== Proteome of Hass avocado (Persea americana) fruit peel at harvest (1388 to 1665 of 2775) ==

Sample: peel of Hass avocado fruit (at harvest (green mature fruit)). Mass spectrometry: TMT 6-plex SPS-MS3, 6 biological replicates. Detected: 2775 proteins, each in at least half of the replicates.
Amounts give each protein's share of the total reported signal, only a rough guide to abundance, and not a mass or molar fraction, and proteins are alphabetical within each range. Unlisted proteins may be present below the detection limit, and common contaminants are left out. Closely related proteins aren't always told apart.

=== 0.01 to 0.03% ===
PaChr10g03832-t1_3832 (swissprot: Protein BOBBER 1); PaChr10g03869-t1_3869 (mercator4v5.0: prolyl aminopeptidase *(PAP2)); PaChr10g03921-t1_3921 (swissprot: Protein EXPORTIN 1A); PaChr10g03999-t1_3999 (swissprot: Probable NAD(P)H dehydrogenase (quinone) FQR1-like 1); PaChr10g04555-t1_4555 (mercator4v5.0: bifunctional aminoimidazole-carboximide RN transformylase and IMP cyclohydrolase *(PUR9/10)); PaChr10g04561-t1_4561 (swissprot: 1-deoxy-D-xylulose 5-phosphate reductoisomerase, chloroplastic); PaChr10g04638-t1_4638 (swissprot: ATP-dependent Clp protease proteolytic subunit-related protein 4, chloroplastic); PaChr10g04702-t1_4702 (swissprot: Iron-sulfur cluster assembly protein 1); PaChr10g04967-t1_4967 (swissprot: Phytochrome B); PaChr10g04999-t1_4999 (swissprot: Diaminopimelate decarboxylase 1, chloroplastic); PaChr10g05052-t1_5052 (swissprot: Chloroplast stem-loop binding protein of 41 kDa b, chloroplastic); PaChr10g05081-t1_5081 (uncharacterized protein LOC108474431 isoform X1); PaChr10g05100-t1_5100 (swissprot: 2-oxoglutarate-dependent dioxygenase DAO); PaChr11g05184-t1_5184 (swissprot: Glycerol-3-phosphate dehydrogenase SDP6, mitochondrial); PaChr11g05416-t1_5416 (swissprot: Glutamate--cysteine ligase, chloroplastic); PaChr11g05469-t1_5469 (swissprot: Ras-related protein RABE1c); PaChr11g05578-t1_5578 (swissprot: Protein SPIRAL1-like 1); PaChr11g05584-t1_5584 (swissprot: VAMP-like protein YKT61); PaChr11g05586-t1_5586 (swissprot: Nuclear transport factor 2); PaChr11g05640-t1_5640 (swissprot: Ran-binding protein 1 homolog c); PaChr11g05920-t1_5920 (swissprot: Ubiquitin-like domain-containing protein CIP73).
PaChr11g05978-t1_5978 (swissprot: Ras-related protein Rab11D); PaChr11g06060-t1_6060 (swissprot: Aspartyl protease AED3); PaChr11g06127-t1_6127 (swissprot: 2-hydroxyisoflavanone dehydratase); PaChr11g06130-t1_6130 (swissprot: Presequence protease 1, chloroplastic/mitochondrial); PaChr11g06206-t1_6206 (swissprot: Bifunctional aspartate aminotransferase and glutamate/aspartate-prephenate aminotransferase); PaChr11g06238-t1_6238 (swissprot: Dolichyl-diphosphooligosaccharide--protein glycosyltransferase subunit STT3B); PaChr11g06281-t1_6281 (swissprot: Adenylate kinase 2, chloroplastic); PaChr11g06444-t1_6444 (swissprot: SAL1 phosphatase); PaChr11g06621-t1_6621 (swissprot: 1,4-alpha-glucan-branching enzyme); PaChr11g06622-t1_6622 (swissprot: 1,4-alpha-glucan-branching enzyme, chloroplastic/amyloplastic); PaChr12g06856-t1_6856 (swissprot: Long chain acyl-CoA synthetase 9, chloroplastic); PaChr12g07339-t1_7339 (swissprot: Calreticulin-3); PaChr12g07419-t1_7419 (swissprot: Syntaxin-52); PaChr12g07525-t1_7525 (swissprot: Vesicle-associated membrane protein 725); PaChr12g07577-t1_7577 (swissprot: Eukaryotic translation initiation factor isoform 4E-2); PaChr12g07742-t1_7742 (swissprot: Apoptosis inhibitor 5-like protein API5); PaChr12g08057-t1_8057 (swissprot: V-type proton ATPase subunit F); PaChr1g00113-t1_113 (swissprot: Thioredoxin domain-containing protein PLP3B); PaChr1g00149-t1_149 (swissprot: Ras-related protein RABH1e); PaChr1g00291-t1_291 (swissprot: Histidine--tRNA ligase, cytoplasmic); PaChr1g00390-t1_390 (swissprot: Photosystem II stability/assembly factor HCF136, chloroplastic).
PaChr1g00537-t1_537 (swissprot: Ferritin-3, chloroplastic); PaChr1g00683-t1_683 (swissprot: Histidine biosynthesis bifunctional protein hisIE, chloroplastic); PaChr1g00729-t1_729 (swissprot: Tetratricopeptide repeat domain-containing protein PYG7, chloroplastic); PaChr1g00754-t1_754 (swissprot: 2-methylene-furan-3-one reductase); PaChr1g00788-t1_788 (swissprot: Probable methylenetetrahydrofolate reductase); PaChr1g00874-t1_874 (uncharacterized protein LOC129874979 isoform X1); PaChr1g00886-t1_886 (swissprot: Serine carboxypeptidase-like 45); PaChr1g00972-t1_972 (swissprot: Endochitinase); PaChr1g01124-t1_1124 (swissprot: Thylakoid lumenal 17.4 kDa protein, chloroplastic); PaChr1g01188-t1_1188 (swissprot: Protein FLUORESCENT IN BLUE LIGHT, chloroplastic); PaChr1g01194-t1_1194 (swissprot: Probable nucleoredoxin 1); PaChr1g01308-t1_1308 (swissprot: Dynamin-related protein 1C); PaChr1g01377-t1_1377 (swissprot: Protein NCA1); PaChr1g01445-t1_1445 (swissprot: Flowering locus K homology domain); PaChr1g01742-t1_1742 (swissprot: 60S ribosomal protein L7a-2); PaChr1g02243-t1_2243 (swissprot: Putative syntaxin-131); PaChr1g02462-t1_2462 (swissprot: NADH dehydrogenase [ubiquinone] 1 alpha subcomplex subunit 9, mitochondrial); PaChr1g02519-t1_2519 (mercator4v5.0: GMP synthetase *(GMPS) & EC_6.3 ligase forming carbon-nitrogen bond); PaChr1g02650-t1_2650 (swissprot: Vesicle-associated protein 1-2); PaChr1g02758-t1_2758 (swissprot: Sorbitol dehydrogenase); PaChr1g02787-t1_2787 (swissprot: Lysophospholipid acyltransferase 1).
PaChr1g03154-t1_3154 (swissprot: Probable ADP-ribosylation factor GTPase-activating protein AGD8); PaChr1g03221-t1_3221 (swissprot: Cytochrome b-c1 complex subunit Rieske-3, mitochondrial); PaChr2g08361-t1_8361 (swissprot: Elicitor-responsive protein 3); PaChr2g08391-t1_8391 (swissprot: Glutathione S-transferase T1); PaChr2g08491-t1_8491 (swissprot: Cinnamoyl-CoA reductase 1); PaChr2g08566-t1_8566 (swissprot: Splicing factor U2af large subunit B); PaChr2g08791-t1_8791 (swissprot: Hexokinase-1); PaChr2g08805-t1_8805 (swissprot: Endoribonuclease YBEY, chloroplastic); PaChr2g08813-t1_8813 (swissprot: Acid phosphatase 1); PaChr2g08824-t1_8824 (swissprot: RGG repeats nuclear RNA binding protein A); PaChr2g08838-t1_8838 (mercator4v5.0: subunit g of ATP synthase membrane MF0 subcomplex); PaChr2g08864-t1_8864 (swissprot: Serine hydroxymethyltransferase 3, chloroplastic); PaChr2g08865-t1_8865 (swissprot: ESCRT-related protein CHMP1A); PaChr2g08895-t1_8895 (swissprot: Glyoxylate/succinic semialdehyde reductase 2, chloroplastic); PaChr2g08930-t1_8930 (swissprot: Probable linoleate 9S-lipoxygenase 5); PaChr2g08961-t1_8961 (swissprot: Mitochondrial dicarboxylate/tricarboxylate transporter DTC); PaChr2g08963-t1_8963 (mercator4v5.0: nucleocytoplasmic import karyopherin *(IMB3)); PaChr2g09038-t1_9038 (swissprot: Zinc finger CCCH domain-containing protein 14); PaChr2g09387-t1_9387 (swissprot: Gamma carbonic anhydrase-like 2, mitochondrial); PaChr2g09404-t1_9404 (swissprot: Alanine aminotransferase 2); PaChr2g09476-t1_9476 (swissprot: Probable protein phosphatase 2C 39).
PaChr2g09776-t1_9776 (mercator4v5.0: bHLH-type transcription factor); PaChr2g09913-t1_9913 (swissprot: Intermediate cleaving peptidase 55, mitochondrial); PaChr2g09983-t1_9983 (swissprot: Protein ROOT HAIR DEFECTIVE 3); PaChr2g09995-t1_9995 (swissprot: DEAD-box ATP-dependent RNA helicase 20); PaChr2g10030-t1_10030 (swissprot: DEAD-box ATP-dependent RNA helicase 37); PaChr2g10136-t1_10136 (swissprot: Zinc finger CCCH domain-containing protein 14); PaChr2g10366-t1_10366 (swissprot: L-galactose dehydrogenase); PaChr2g10424-t1_10424 (swissprot: Dynamin-related protein 3A); PaChr2g10491-t1_10491 (swissprot: Allene oxide synthase 1, chloroplastic); PaChr2g10543-t1_10543 (swissprot: 31 kDa ribonucleoprotein, chloroplastic); PaChr2g10696-t1_10696 (swissprot: Glutamate-1-semialdehyde 2,1-aminomutase, chloroplastic); PaChr2g10805-t1_10805 (mercator4v5.0: rRNA processing factor *(IRP1)); PaChr2g10813-t1_10813 (swissprot: AP-4 complex subunit epsilon); PaChr2g10818-t1_10818 (swissprot: 40S ribosomal protein S8); PaChr2g10849-t1_10849 (swissprot: L-galactono-1,4-lactone dehydrogenase, mitochondrial); PaChr2g10888-t1_10888 (swissprot: RNA-binding protein Y14); PaChr2g11247-t1_11247 (mercator4v5.0: fission factor *(PMD)); PaChr2g11318-t1_11318 (swissprot: Transmembrane 9 superfamily member 2); PaChr2g11370-t1_11370 (stress-response A/B barrel domain-containing protein UP3); PaChr3g11425-t1_11425 (mercator4v5.0: component *(RPP3) of large ribosomal-subunit (LSU) proteome); PaChr3g11658-t1_11658 (swissprot: UMP-CMP kinase).
PaChr3g11764-t1_11764 (swissprot: Vesicle-associated membrane protein 711); PaChr3g11783-t1_11783 (swissprot: Probable 3-hydroxyisobutyrate dehydrogenase-like 1, mitochondrial); PaChr3g12018-t1_12018 (swissprot: Thylakoid lumenal 19 kDa protein, chloroplastic); PaChr3g12037-t1_12037 (swissprot: Probable low-specificity L-threonine aldolase 1); PaChr3g12277-t1_12277 (swissprot: 12-oxophytodienoate reductase 3); PaChr3g12410-t1_12410 (uncharacterized protein LOC108472421); PaChr3g12524-t1_12524 (mercator4v5.0: epoxide hydrolase *(EH)); PaChr3g12719-t1_12719 (swissprot: GTP-binding protein SAR1B); PaChr3g12721-t1_12721 (swissprot: Mitochondrial Rho GTPase 1); PaChr3g12841-t1_12841 (swissprot: Probable histone H2A.2); PaChr3g13816-t1_13816 (swissprot: Proline iminopeptidase); PaChr3g13869-t1_13869 (swissprot: Casein kinase II subunit alpha-2); PaChr4g14279-t1_14279 (swissprot: Coatomer subunit beta-1); PaChr4g14589-t1_14589 (swissprot: Putative 4-hydroxy-4-methyl-2-oxoglutarate aldolase 2); PaChr4g14864-t1_14864 (swissprot: Ras-related protein Rab5); PaChr4g15088-t1_15088 (swissprot: Ras-related protein RABD1); PaChr4g15091-t1_15091 (uncharacterized protein LOC105769966); PaChr4g15119-t1_15119 (uncharacterized protein LOC7455252); PaChr4g15161-t1_15161 (swissprot: 2-C-methyl-D-erythritol 4-phosphate cytidylyltransferase, chloroplastic); PaChr4g15325-t1_15325 (swissprot: Alpha-amylase); PaChr4g15402-t1_15402 (swissprot: Dicarboxylate transporter 2.1, chloroplastic).
PaChr4g15476-t1_15476 (swissprot: Probable beta-D-xylosidase 7); PaChr4g15496-t1_15496 (swissprot: 25.3 kDa vesicle transport protein); PaChr4g15523-t1_15523 (swissprot: UBP1-associated protein 2B); PaChr4g15527-t1_15527 (swissprot: ATP synthase delta chain, chloroplastic); PaChr5g15687-t1_15687 (swissprot: Probable N-acetyl-gamma-glutamyl-phosphate reductase, chloroplastic); PaChr5g16228-t1_16228 (swissprot: Protein-L-isoaspartate O-methyltransferase); PaChr5g16337-t1_16337 (swissprot: AP-2 complex subunit alpha-2); PaChr5g16559-t1_16559 (swissprot: Cytochrome b-c1 complex subunit 9, mitochondrial); PaChr5g16576-t1_16576 (swissprot: Eukaryotic translation initiation factor 6-2); PaChr5g16638-t1_16638 (swissprot: Glyoxylate/hydroxypyruvate/pyruvate reductase 2KGR); PaChr5g16707-t1_16707 (uncharacterized protein LOC129297916); PaChr5g16712-t1_16712 (swissprot: Coatomer subunit beta'-2); PaChr5g16715-t1_16715 (swissprot: MAR-binding filament-like protein 1-1); PaChr5g16785-t1_16785 (swissprot: Peroxidase 51); PaChr5g16834-t1_16834 (swissprot: ATP-dependent Clp protease proteolytic subunit-related protein 1, chloroplastic); PaChr5g16905-t1_16905 (swissprot: Ras-related protein RABA4d); PaChr5g16993-t1_16993 (swissprot: Peroxisomal membrane protein PEX14); PaChr5g17254-t1_17254 (swissprot: Serine carboxypeptidase-like 2); PaChr5g17298-t1_17298 (swissprot: Gamma carbonic anhydrase 1, mitochondrial); PaChr5g17397-t1_17397 (swissprot: 1,4-alpha-glucan-branching enzyme 1, chloroplastic/amyloplastic); PaChr5g17441-t1_17441 (mercator4v5.0: component *(P2) of NADH dehydrogenase complex).
PaChr5g17482-t1_17482 (swissprot: Exocyst complex component EXO70A1); PaChr5g17542-t1_17542 (swissprot: Transmembrane 9 superfamily member 1); PaChr5g17605-t1_17605 (swissprot: 40S ribosomal protein S24-2); PaChr5g17634-t1_17634 (swissprot: Ubiquitin-conjugating enzyme E2 2); PaChr5g17758-t1_17758 (swissprot: Stem-specific protein TSJT1); PaChr5g17908-t1_17908 (swissprot: Cytochrome c6, chloroplastic); PaChr5g18177-t1_18177 (swissprot: L-ascorbate peroxidase 3); PaChr5g18206-t1_18206 (swissprot: THO complex subunit 4A); PaChr5g18338-t1_18338 (swissprot: Sedoheptulose-1,7-bisphosphatase, chloroplastic); PaChr6g18425-t1_18425 (swissprot: NADPH-dependent alkenal/one oxidoreductase, chloroplastic); PaChr6g18471-t1_18471 (swissprot: Eyes absent homolog); PaChr6g18650-t1_18650 (swissprot: Nicotianamine aminotransferase 1); PaChr6g18700-t1_18700 (swissprot: 60S acidic ribosomal protein P1); PaChr6g18714-t1_18714 (swissprot: ER membrane protein complex subunit 8/9 homolog); PaChr6g18727-t1_18727 (swissprot: Long chain base biosynthesis protein 1); PaChr6g18910-t1_18910 (swissprot: Hsp70-Hsp90 organizing protein 2); PaChr6g18945-t1_18945 (swissprot: 60S ribosomal protein L24); PaChr6g19150-t1_19150 (swissprot: RNA-binding KH domain-containing protein PEPPER); PaChr6g19330-t1_19330 (swissprot: Cytochrome P450 72A397); PaChr6g19722-t1_19722 (mercator4v5.0: component *(Snu13) of snoRNP rRNA methylation complex & component *(SNU13) of spliceosomal U4/U6 snRNP); PaChr6g19774-t1_19774 (uncharacterized protein LOC7462934).
PaChr6g19819-t1_19819 (swissprot: 4-hydroxyphenylpyruvate dioxygenase); PaChr6g19849-t1_19849 (swissprot: Porphobilinogen deaminase, chloroplastic); PaChr7g20075-t1_20075 (swissprot: 60S ribosomal protein L34-1); PaChr7g20122-t1_20122 (swissprot: FCS-Like Zinc finger 5); PaChr7g20284-t1_20284 (swissprot: Multiple organellar RNA editing factor 1, mitochondrial); PaChr7g20878-t1_20878 (swissprot: NDR1/HIN1-like protein 1); PaChr7g21131-t1_21131 (swissprot: Universal stress protein A-like protein); PaChr7g21289-t1_21289 (swissprot: Reticulon-like protein B8); PaChr7g21333-t1_21333 (swissprot: Ferredoxin--NADP reductase, root isozyme, chloroplastic); PaChr7g21379-t1_21379 (swissprot: Enoyl-[acyl-carrier-protein] reductase, mitochondrial); PaChr7g21381-t1_21381 (swissprot: Calcium-dependent lipid-binding protein); PaChr7g21390-t1_21390 (swissprot: 60S ribosomal protein L4); PaChr7g21454-t1_21454 (swissprot: 5'-methylthioadenosine/S-adenosylhomocysteine nucleosidase); PaChr7g21460-t1_21460 (swissprot: Flavanone 3-dioxygenase F3H2); PaChr7g21498-t1_21498 (swissprot: Glycine-rich protein 2); PaChr8g21817-t1_21817 (swissprot: Cytochrome b-c1 complex subunit Rieske-3, mitochondrial); PaChr8g22163-t1_22163 (swissprot: Mitochondrial intermediate peptidase, mitochondrial); PaChr8g22188-t1_22188 (swissprot: Uncharacterized protein At4g22758); PaChr8g22439-t1_22439 (swissprot: Proteasome subunit beta type-4); PaChr8g22536-t1_22536 (uncharacterized protein LOC129322269 isoform X1); PaChr8g22729-t1_22729 (mercator4v5.0: EC_1.3 oxidoreductase acting on CH-CH group of donor).
PaChr8g22731-t1_22731 (mercator4v5.0: EC_1.3 oxidoreductase acting on CH-CH group of donor); PaChr8g23027-t1_23027 (swissprot: 3-oxoacyl-[acyl-carrier-protein] synthase 3 B, chloroplastic); PaChr8g23276-t1_23276 (swissprot: Phloretin 4'-O-glucosyltransferase); PaChr8g23415-t1_23415 (uncharacterized protein LOC129309044); PaChr8g23444-t1_23444 (swissprot: Sm-like protein LSM7); PaChr8g23534-t1_23534 (swissprot: SNF1-related protein kinase regulatory subunit gamma-1); PaChr8g23603-t1_23603 (swissprot: Small ubiquitin-related modifier 2); PaChr8g23621-t1_23621 (swissprot: Eukaryotic translation initiation factor 3 subunit H); PaChr9g23864-t1_23864 (mercator4v5.0: component *(NDUFC2/B14.5b) of NADH dehydrogenase complex); PaChr9g23902-t1_23902 (swissprot: Heat shock factor-binding protein); PaChr9g24000-t1_24000 (swissprot: Zerumbone synthase); PaChr9g24661-t1_24661 (swissprot: Protein RETICULATA-RELATED 4, chloroplastic); PaChr9g24797-t1_24797 (swissprot: V-type proton ATPase subunit a1); PaChr9g24805-t1_24805 (swissprot: NEDD8-activating enzyme E1 regulatory subunit AXR1); PaCtg0065g25424-t1_25424 (swissprot: Sorting nexin 1); PaCtg0084g25466-t1_25466 (swissprot: DEAD-box ATP-dependent RNA helicase 38); PaCtg0084g25487-t1_25487 (swissprot: Protein ENHANCED PSEUDOMONAS SUSCEPTIBILITY 1); PaCtg0124g25629-t1_25629 (swissprot: Protein BOLA2); PaCtg0225g26060-t1_26060 (swissprot: Beta-hexosaminidase 1); PaCtg0239g26131-t1_26131 (swissprot: Novel plant SNARE 13); PaCtg0240g26148-t1_26148 (swissprot: (+)-pulegone reductase).
PaCtg0242g26194-t1_26194 (uncharacterized protein LOC105780464); PaCtg0278g26360-t1_26360 (swissprot: Caffeoyl-CoA O-methyltransferase); PaCtg0291g26439-t1_26439 (swissprot: Mitochondrial import receptor subunit TOM40-1); PaCtg0293g26471-t1_26471 (swissprot: PsbP domain-containing protein 5, chloroplastic); PaCtg0326g26697-t1_26697 (swissprot: TOM1-like protein 3); PaCtg0333g26739-t1_26739 (swissprot: Cysteine proteinase RD21A); PaCtg0389g26977-t1_26977 (swissprot: Vesicle transport v-SNARE 13); PaCtg0398g27021-t1_27021 (swissprot: Peptidyl-prolyl cis-trans isomerase Pin1); PaCtg0411g27148-t1_27148 (swissprot: Aromatic aminotransferase ISS1); PaCtg0419g27180-t1_27180 (swissprot: Delta-aminolevulinic acid dehydratase 1, chloroplastic); PaCtg0443g27304-t1_27304 (mercator4v5.0: component *(Cox-X2) of cytochrome c oxidase complex); PaCtg0470g27520-t1_27520 (swissprot: Phosphoenolpyruvate carboxykinase (ATP) 1); PaCtg0495g27655-t1_27655 (swissprot: 30S ribosomal protein S1, chloroplastic); PaCtg0497g27685-t1_27685 (swissprot: 28 kDa ribonucleoprotein, chloroplastic); PaCtg0502g27770-t1_27770 (swissprot: RNA polymerase II transcriptional coactivator KELP); PaCtg0531g27930-t1_27930 (swissprot: Phosphoglycolate phosphatase 1A, chloroplastic); PaCtg0561g28130-t1_28130 (uncharacterized protein LOC129891620 isoform X2); PaCtg0586g28248-t1_28248 (swissprot: Translocase of chloroplast 34, chloroplastic); PaCtg0695g29148-t1_29148 (swissprot: 50S ribosomal protein L27, chloroplastic); PaCtg0703g29222-t1_29222 (swissprot: 5'-adenylylsulfate reductase 3, chloroplastic); PaCtg0714g29327-t1_29327 (swissprot: Glutamate--tRNA ligase, cytoplasmic).
PaCtg0728g29410-t1_29410 (swissprot: Glycine-rich RNA-binding protein 2, mitochondrial); PaCtg0840g30126-t1_30126 (swissprot: 40S ribosomal protein S16-1); PaCtg0863g30255-t1_30255 (swissprot: 60S ribosomal protein L7-4); PaCtg0940g30727-t1_30727 (swissprot: Calcium-binding protein CBP); PaCtg0980g30962-t1_30962 (swissprot: Calcium-dependent protein kinase 1); PaCtg0982g30989-t1_30989 (cell wall integrity protein scw1 isoform X1); PaCtg1013g31179-t1_31179 (swissprot: Homocysteine S-methyltransferase 2); PaCtg1114g31732-t1_31732 (uncharacterized protein LOC108331445); PaCtg1143g31957-t1_31957 (swissprot: Protein FLX-like 1); PaCtg1234g32429-t1_32429 (swissprot: Eukaryotic translation initiation factor 4B2); PaCtg1255g32554-t1_32554 (swissprot: Probable methionine--tRNA ligase); PaCtg1276g32695-t1_32695 (swissprot: Protein STRICTOSIDINE SYNTHASE-LIKE 3); PaCtg1276g32696-t1_32696 (swissprot: Protein STRICTOSIDINE SYNTHASE-LIKE 3); PaCtg1303g32857-t1_32857 (swissprot: Protein SUPPRESSOR OF K(+) TRANSPORT GROWTH DEFECT 1); PaCtg1320g32930-t1_32930 (swissprot: ATP phosphoribosyltransferase 2, chloroplastic); PaCtg1321g32933-t1_32933 (swissprot: Probable 1-deoxy-D-xylulose-5-phosphate synthase 2, chloroplastic); PaCtg1436g33590-t1_33590 (mercator4v5.0: regulatory protein *(CP12) of GAPDH activity); PaCtg1543g34052-t1_34052 (swissprot: Dihydrolipoyllysine-residue acetyltransferase component 5 of pyruvate dehydrogenase complex, chloroplastic); PaCtg1584g34287-t1_34287 (swissprot: Tyrosine--tRNA ligase 1, cytoplasmic); PaCtg1624g34500-t1_34500 (swissprot: Heat shock cognate 70 kDa protein); PaCtg1721g34900-t1_34900 (swissprot: NAD-dependent malic enzyme 2, mitochondrial).
PaCtg1731g34935-t1_34935 (swissprot: Putative glutathione peroxidase 7, chloroplastic); PaCtg1793g35179-t1_35179 (mercator4v5.0: regulatory component *(PP4R2) of PP4 phosphatase complex & regulatory component *(PP4R2) of PP4 phosphatase complex); PaCtg1882g35456-t1_35456 (swissprot: 60S ribosomal protein L3); PaCtg1960g35778-t1_35778 (swissprot: Glucose-6-phosphate/phosphate translocator 2, chloroplastic); PaCtg2061g36173-t1_36173 (swissprot: Nuclear transport factor 2); PaCtg2096g36311-t1_36311 (swissprot: Dihydropyrimidine dehydrogenase (NADP(+)), chloroplastic); PaCtg2173g36577-t1_36577 (swissprot: Peptide-N4-(N-acetyl-beta-glucosaminyl)asparagine amidase A); PaCtg2211g36676-t1_36676 (swissprot: Histone H2AX); PaCtg2216g36705-t1_36705 (swissprot: Probable glutathione S-transferase); PaCtg2680g37902-t1_37902 (swissprot: 18.2 kDa class I heat shock protein); PaCtg2713g37988-t1_37988 (swissprot: Embryo-specific protein ATS3A); PaCtg2793g38191-t1_38191 (swissprot: SUMO-activating enzyme subunit 1B-2); PaCtg3094g38833-t1_38833 (uncharacterized protein LOC111890253); PaCtg3468g39635-t1_39635 (uncharacterized protein LOC108340990); PaCtg3572g39827-t1_39827 (swissprot: Senescence-associated protein 13); PaCtg3573g39828-t1_39828 (swissprot: Callose synthase 3); PaCtg3796g40219-t1_40219 (swissprot: Anthranilate synthase alpha subunit 1, chloroplastic); PaCtg3801g40229-t1_40229 (swissprot: Outer envelope pore protein 37, chloroplastic); PaCtg3936g40424-t1_40424 (swissprot: Mitochondrial import inner membrane translocase subunit TIM8); PaCtg3948g40441-t1_40441 (swissprot: Transmembrane 9 superfamily member 1); PaCtg4570g41338-t1_41338 (swissprot: Delta-aminolevulinic acid dehydratase 1, chloroplastic).
PaCtg5333g42239-t1_42239 (swissprot: V-type proton ATPase subunit F); PaCtg5353g42250-t1_42250 (swissprot: Phenylalanine--tRNA ligase beta subunit, cytoplasmic); PaCtg5444g42327-t1_42327 (swissprot: Developmentally-regulated G-protein 2); PaCtg5977g42740-t1_42740 (swissprot: DnaJ protein P58IPK homolog B); PaCtg6157g42843-t1_42843 (mercator4v5.0: SRC2-clade calcium sensor & SRC1-clade calcium sensor).